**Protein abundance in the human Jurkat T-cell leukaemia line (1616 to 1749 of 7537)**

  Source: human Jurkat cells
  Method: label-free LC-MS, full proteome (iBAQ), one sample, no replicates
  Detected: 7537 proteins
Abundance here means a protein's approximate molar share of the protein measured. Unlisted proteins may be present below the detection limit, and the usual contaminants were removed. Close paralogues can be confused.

{"rank": 1616, "symbol": "ARFGAP3", "protein": "ADP-ribosylation factor GTPase-activating protein 3", "abundance (ppm)": 90}
{"rank": 1617, "symbol": "CBR4", "protein": "3-oxoacyl-[acyl-carrier-protein] reductase", "abundance (ppm)": 90}
{"rank": 1618, "symbol": "TIMM44", "protein": "Mitochondrial import inner membrane translocase subunit TIM44", "abundance (ppm)": 89}
{"rank": 1619, "symbol": "COPE", "protein": "Coatomer subunit epsilon", "abundance (ppm)": 89}
{"rank": 1620, "symbol": "NUP43", "protein": "Nucleoporin Nup43", "abundance (ppm)": 89}
{"rank": 1621, "symbol": "BCAS2", "protein": "Pre-mRNA-splicing factor SPF27", "abundance (ppm)": 89}
{"rank": 1622, "symbol": "SH3GLB1", "protein": "Endophilin-B1", "abundance (ppm)": 89}
{"rank": 1623, "symbol": "AP3D1", "protein": "AP-3 complex subunit delta-1", "abundance (ppm)": 89}
{"rank": 1624, "symbol": "DDI2", "protein": "Protein DDI1 homolog 2", "abundance (ppm)": 89}
{"rank": 1625, "symbol": "CDC5L", "protein": "Cell division cycle 5-like protein", "abundance (ppm)": 89}
{"rank": 1626, "symbol": "KIFC1", "protein": "Kinesin-like protein KIFC1", "abundance (ppm)": 89}
{"rank": 1627, "symbol": "PSMD14", "protein": "26S proteasome non-ATPase regulatory subunit 14", "abundance (ppm)": 89}
{"rank": 1628, "symbol": "CLPB", "protein": "Mitochondrial disaggregase", "abundance (ppm)": 89}
{"rank": 1629, "symbol": "GAPVD1", "protein": "GTPase-activating protein and VPS9 domain-containing protein 1", "abundance (ppm)": 89}
{"rank": 1630, "symbol": "PABPC4", "protein": "Polyadenylate-binding protein 4", "abundance (ppm)": 89}
{"rank": 1631, "symbol": "CLDN3", "protein": "Claudin-3", "abundance (ppm)": 89}
{"rank": 1632, "symbol": "PRPF38B", "protein": "Pre-mRNA-splicing factor 38B", "abundance (ppm)": 89}
{"rank": 1633, "symbol": "GPD1L", "protein": "Glycerol-3-phosphate dehydrogenase 1-like protein", "abundance (ppm)": 88}
{"rank": 1634, "symbol": "QKI", "protein": "KH domain-containing RNA-binding protein QKI", "abundance (ppm)": 88}
{"rank": 1635, "symbol": "PPP1R12A", "protein": "Protein phosphatase 1 regulatory subunit 12A", "abundance (ppm)": 88}
{"rank": 1636, "symbol": "NDUFS3", "protein": "NADH dehydrogenase [ubiquinone] iron-sulfur protein 3, mitochondrial", "abundance (ppm)": 88}
{"rank": 1637, "symbol": "NTPCR", "protein": "Cancer-related nucleoside-triphosphatase", "abundance (ppm)": 88}
{"rank": 1638, "symbol": "CNBP", "protein": "CCHC-type zinc finger nucleic acid binding protein", "abundance (ppm)": 88}
{"rank": 1639, "symbol": "SNF8", "protein": "Vacuolar-sorting protein SNF8", "abundance (ppm)": 88}
{"rank": 1640, "symbol": "HMGCS1", "protein": "Hydroxymethylglutaryl-CoA synthase, cytoplasmic", "abundance (ppm)": 88}
{"rank": 1641, "symbol": "PACSIN1", "protein": "Protein kinase C and casein kinase substrate in neurons protein 1", "abundance (ppm)": 88}
{"rank": 1642, "symbol": "DYNLRB1/DYNLRB2", "protein": "Dynein light chain roadblock-type 1", "abundance (ppm)": 88}
{"rank": 1643, "symbol": "EPS15L1", "protein": "Epidermal growth factor receptor substrate 15-like 1", "abundance (ppm)": 88}
{"rank": 1644, "symbol": "TFAM", "protein": "Transcription factor A, mitochondrial", "abundance (ppm)": 88}
{"rank": 1645, "symbol": "ITGB2", "protein": "Integrin beta-2", "abundance (ppm)": 88}
{"rank": 1646, "symbol": "EIF3G", "protein": "Eukaryotic translation initiation factor 3 subunit G", "abundance (ppm)": 88}
{"rank": 1647, "symbol": "ENOPH1", "protein": "Enolase-phosphatase E1", "abundance (ppm)": 88}
{"rank": 1648, "symbol": "MRPL16", "protein": "Large ribosomal subunit protein uL16m", "abundance (ppm)": 87}
{"rank": 1649, "symbol": "POLD2", "protein": "DNA polymerase delta subunit 2", "abundance (ppm)": 87}
{"rank": 1650, "symbol": "MPP1", "protein": "55 kDa erythrocyte membrane protein", "abundance (ppm)": 87}
{"rank": 1651, "symbol": "SEC61G", "protein": "Protein transport protein Sec61 subunit gamma", "abundance (ppm)": 87}
{"rank": 1652, "symbol": "DNM1L", "protein": "Dynamin-1-like protein", "abundance (ppm)": 87}
{"rank": 1653, "symbol": "ARL8B", "protein": "ADP-ribosylation factor-like protein 8B", "abundance (ppm)": 87}
{"rank": 1654, "symbol": "AP2A2", "protein": "AP-2 complex subunit alpha-2", "abundance (ppm)": 87}
{"rank": 1655, "symbol": "TBCE", "protein": "Tubulin-specific chaperone E", "abundance (ppm)": 87}
{"rank": 1656, "symbol": "GFUS", "protein": "GDP-L-fucose synthase", "abundance (ppm)": 87}
{"rank": 1657, "symbol": "WDR12", "protein": "Ribosome biogenesis protein WDR12", "abundance (ppm)": 87}
{"rank": 1658, "symbol": "BRD4", "protein": "Bromodomain-containing protein 4", "abundance (ppm)": 87}
{"rank": 1659, "symbol": "ZMAT2", "protein": "Zinc finger matrin-type protein 2", "abundance (ppm)": 87}
{"rank": 1660, "symbol": "LSM1", "protein": "U6 snRNA-associated Sm-like protein LSm1", "abundance (ppm)": 87}
{"rank": 1661, "symbol": "MORF4L1", "protein": "Mortality factor 4-like protein 1", "abundance (ppm)": 86}
{"rank": 1662, "symbol": "HDHD2", "protein": "Haloacid dehalogenase-like hydrolase domain-containing protein 2", "abundance (ppm)": 86}
{"rank": 1663, "symbol": "ZNRD2", "protein": "Protein ZNRD2", "abundance (ppm)": 86}
{"rank": 1664, "symbol": "HMGCL", "protein": "Hydroxymethylglutaryl-CoA lyase, mitochondrial", "abundance (ppm)": 86}
{"rank": 1665, "symbol": "STXBP2", "protein": "Syntaxin-binding protein 2", "abundance (ppm)": 86}
{"rank": 1666, "symbol": "SH3KBP1", "protein": "SH3 domain-containing kinase-binding protein 1", "abundance (ppm)": 86}
{"rank": 1667, "symbol": "STK26", "protein": "Serine/threonine-protein kinase 26", "abundance (ppm)": 86}
{"rank": 1668, "symbol": "ZC3H15", "protein": "Zinc finger CCCH domain-containing protein 15", "abundance (ppm)": 86}
{"rank": 1669, "symbol": "TUBA1C", "protein": "Tubulin alpha-1C chain", "abundance (ppm)": 86}
{"rank": 1670, "symbol": "SPC25", "protein": "Kinetochore protein Spc25", "abundance (ppm)": 86}
{"rank": 1671, "symbol": "PSMC3IP", "protein": "Homologous-pairing protein 2 homolog", "abundance (ppm)": 86}
{"rank": 1672, "symbol": "TPR", "protein": "Nucleoprotein TPR", "abundance (ppm)": 85}
{"rank": 1673, "symbol": "EXOSC9", "protein": "Exosome complex component RRP45", "abundance (ppm)": 85}
{"rank": 1674, "symbol": "POLD1", "protein": "DNA polymerase delta catalytic subunit", "abundance (ppm)": 85}
{"rank": 1675, "symbol": "PKN1", "protein": "Serine/threonine-protein kinase N1", "abundance (ppm)": 85}
{"rank": 1676, "symbol": "VPS36", "protein": "Vacuolar protein-sorting-associated protein 36", "abundance (ppm)": 85}
{"rank": 1677, "symbol": "NDUFB4", "protein": "NADH dehydrogenase [ubiquinone] 1 beta subcomplex subunit 4", "abundance (ppm)": 85}
{"rank": 1678, "symbol": "GMDS", "protein": "GDP-mannose 4,6 dehydratase", "abundance (ppm)": 85}
{"rank": 1679, "symbol": "IFT27", "protein": "Intraflagellar transport protein 27 homolog", "abundance (ppm)": 85}
{"rank": 1680, "symbol": "COPG2", "protein": "Coatomer subunit gamma-2", "abundance (ppm)": 85}
{"rank": 1681, "symbol": "MRPS9", "protein": "Small ribosomal subunit protein uS9m", "abundance (ppm)": 84}
{"rank": 1682, "symbol": "SMC1A", "protein": "Structural maintenance of chromosomes protein 1A", "abundance (ppm)": 84}
{"rank": 1683, "symbol": "TBC1D15", "protein": "TBC1 domain family member 15", "abundance (ppm)": 84}
{"rank": 1684, "symbol": "FN3KRP", "protein": "Ketosamine-3-kinase", "abundance (ppm)": 84}
{"rank": 1685, "symbol": "IFI35", "protein": "Interferon-induced 35 kDa protein", "abundance (ppm)": 84}
{"rank": 1686, "symbol": "STX12", "protein": "Syntaxin-12", "abundance (ppm)": 84}
{"rank": 1687, "symbol": "MRPS25", "protein": "Small ribosomal subunit protein mS25", "abundance (ppm)": 84}
{"rank": 1688, "symbol": "PPP6R1", "protein": "Serine/threonine-protein phosphatase 6 regulatory subunit 1", "abundance (ppm)": 84}
{"rank": 1689, "symbol": "CPSF3", "protein": "Cleavage and polyadenylation specificity factor subunit 3", "abundance (ppm)": 84}
{"rank": 1690, "symbol": "HM13", "protein": "Signal peptide peptidase", "abundance (ppm)": 84}
{"rank": 1691, "symbol": "UBE3A", "protein": "Ubiquitin-protein ligase E3A", "abundance (ppm)": 84}
{"rank": 1692, "symbol": "CYFIP2", "protein": "Cytoplasmic FMR1-interacting protein 2", "abundance (ppm)": 84}
{"rank": 1693, "symbol": "KIF2C", "protein": "Kinesin-like protein KIF2C", "abundance (ppm)": 84}
{"rank": 1694, "symbol": "RAD50", "protein": "DNA repair protein RAD50", "abundance (ppm)": 83}
{"rank": 1695, "symbol": "GMPPA", "protein": "Mannose-1-phosphate guanylyltransferase regulatory subunit alpha", "abundance (ppm)": 83}
{"rank": 1696, "symbol": "THOC6", "protein": "THO complex subunit 6", "abundance (ppm)": 83}
{"rank": 1697, "symbol": "SMIM20", "protein": "Small integral membrane protein 20", "abundance (ppm)": 83}
{"rank": 1698, "symbol": "CHMP2A", "protein": "Charged multivesicular body protein 2a", "abundance (ppm)": 83}
{"rank": 1699, "symbol": "BUD31", "protein": "Protein BUD31 homolog", "abundance (ppm)": 83}
{"rank": 1700, "symbol": "TRAPPC3", "protein": "Trafficking protein particle complex subunit 3", "abundance (ppm)": 83}
{"rank": 1701, "symbol": "ARHGEF6", "protein": "Rho guanine nucleotide exchange factor 6", "abundance (ppm)": 83}
{"rank": 1702, "symbol": "CHID1", "protein": "Chitinase domain-containing protein 1", "abundance (ppm)": 83}
{"rank": 1703, "symbol": "ACAD9", "protein": "Complex I assembly factor ACAD9, mitochondrial", "abundance (ppm)": 83}
{"rank": 1704, "symbol": "DNAJB11", "protein": "DnaJ homolog subfamily B member 11", "abundance (ppm)": 83}
{"rank": 1705, "symbol": "CRLF3", "protein": "Cytokine receptor-like factor 3", "abundance (ppm)": 82}
{"rank": 1706, "symbol": "CTSB", "protein": "Cathepsin B", "abundance (ppm)": 82}
{"rank": 1707, "symbol": "PAAF1", "protein": "Proteasomal ATPase-associated factor 1", "abundance (ppm)": 82}
{"rank": 1708, "symbol": "TBC1D5", "protein": "TBC1 domain family member 5", "abundance (ppm)": 82}
{"rank": 1709, "symbol": "SKP1", "protein": "S-phase kinase-associated protein 1", "abundance (ppm)": 82}
{"rank": 1710, "symbol": "LLPH", "protein": "Protein LLP homolog", "abundance (ppm)": 82}
{"rank": 1711, "symbol": "BCAT1", "protein": "Branched-chain-amino-acid aminotransferase, cytosolic", "abundance (ppm)": 82}
{"rank": 1712, "symbol": "RNPS1", "protein": "RNA-binding protein with serine-rich domain 1", "abundance (ppm)": 82}
{"rank": 1713, "symbol": "TLE5", "protein": "TLE family member 5", "abundance (ppm)": 82}
{"rank": 1714, "symbol": "LIMD2", "protein": "LIM domain-containing protein 2", "abundance (ppm)": 81}
{"rank": 1715, "symbol": "COX6B1", "protein": "Cytochrome c oxidase subunit 6B1", "abundance (ppm)": 81}
{"rank": 1716, "symbol": "SUPT5H", "protein": "Transcription elongation factor SPT5", "abundance (ppm)": 81}
{"rank": 1717, "symbol": "ETHE1", "protein": "Persulfide dioxygenase ETHE1, mitochondrial", "abundance (ppm)": 81}
{"rank": 1718, "symbol": "NDUFA6", "protein": "NADH dehydrogenase [ubiquinone] 1 alpha subcomplex subunit 6", "abundance (ppm)": 81}
{"rank": 1719, "symbol": "ARPP21", "protein": "cAMP-regulated phosphoprotein 21", "abundance (ppm)": 80}
{"rank": 1720, "symbol": "SCAMP4", "protein": "Secretory carrier-associated membrane protein 4", "abundance (ppm)": 80}
{"rank": 1721, "symbol": "WBP11", "protein": "WW domain-binding protein 11", "abundance (ppm)": 80}
{"rank": 1722, "symbol": "GPHN", "protein": "Gephyrin", "abundance (ppm)": 80}
{"rank": 1723, "symbol": "KATNAL2", "protein": "Katanin p60 ATPase-containing subunit A-like 2", "abundance (ppm)": 80}
{"rank": 1724, "symbol": "RFK", "protein": "Riboflavin kinase", "abundance (ppm)": 80}
{"rank": 1725, "symbol": "GMPPB", "protein": "Mannose-1-phosphate guanylyltransferase catalytic subunit beta", "abundance (ppm)": 80}
{"rank": 1726, "symbol": "FAM162A", "protein": "Protein FAM162A", "abundance (ppm)": 80}
{"rank": 1727, "symbol": "LUC7L3", "protein": "Luc7-like protein 3", "abundance (ppm)": 80}
{"rank": 1728, "symbol": "TUBB2B", "protein": "Tubulin beta-2B chain", "abundance (ppm)": 80}
{"rank": 1729, "symbol": "GSKIP", "protein": "GSK3B-interacting protein", "abundance (ppm)": 80}
{"rank": 1730, "symbol": "LARP1", "protein": "La-related protein 1", "abundance (ppm)": 80}
{"rank": 1731, "symbol": "PTRH2", "protein": "Peptidyl-tRNA hydrolase 2, mitochondrial", "abundance (ppm)": 80}
{"rank": 1732, "symbol": "HDAC2", "protein": "Histone deacetylase 2", "abundance (ppm)": 80}
{"rank": 1733, "symbol": "SPR", "protein": "Sepiapterin reductase", "abundance (ppm)": 79}
{"rank": 1734, "symbol": "SAP18", "protein": "Histone deacetylase complex subunit SAP18", "abundance (ppm)": 79}
{"rank": 1735, "symbol": "MAP2K1", "protein": "Dual specificity mitogen-activated protein kinase kinase 1", "abundance (ppm)": 79}
{"rank": 1736, "symbol": "ACADS", "protein": "Short-chain specific acyl-CoA dehydrogenase, mitochondrial", "abundance (ppm)": 79}
{"rank": 1737, "symbol": "STXBP1", "protein": "Syntaxin-binding protein 1", "abundance (ppm)": 79}
{"rank": 1738, "symbol": "HIKESHI", "protein": "Protein Hikeshi", "abundance (ppm)": 79}
{"rank": 1739, "symbol": "DAP3", "protein": "Small ribosomal subunit protein mS29", "abundance (ppm)": 79}
{"rank": 1740, "symbol": "CHMP6", "protein": "Charged multivesicular body protein 6", "abundance (ppm)": 79}
{"rank": 1741, "symbol": "RASAL3", "protein": "RAS protein activator like-3", "abundance (ppm)": 79}
{"rank": 1742, "symbol": "ADAR", "protein": "Double-stranded RNA-specific adenosine deaminase", "abundance (ppm)": 79}
{"rank": 1743, "symbol": "H3BN98", "protein": "40S ribosomal protein S15a", "abundance (ppm)": 79}
{"rank": 1744, "symbol": "QTRT1", "protein": "Queuine tRNA-ribosyltransferase catalytic subunit 1", "abundance (ppm)": 79}
{"rank": 1745, "symbol": "RFC1", "protein": "Replication factor C subunit 1", "abundance (ppm)": 79}
{"rank": 1746, "symbol": "TERF2IP", "protein": "Telomeric repeat-binding factor 2-interacting protein 1", "abundance (ppm)": 79}
{"rank": 1747, "symbol": "PRPSAP2", "protein": "Phosphoribosyl pyrophosphate synthase-associated protein 2", "abundance (ppm)": 79}
{"rank": 1748, "symbol": "GCN1", "protein": "Stalled ribosome sensor GCN1", "abundance (ppm)": 79}
{"rank": 1749, "symbol": "VAMP5", "protein": "Vesicle-associated membrane protein 5", "abundance (ppm)": 79}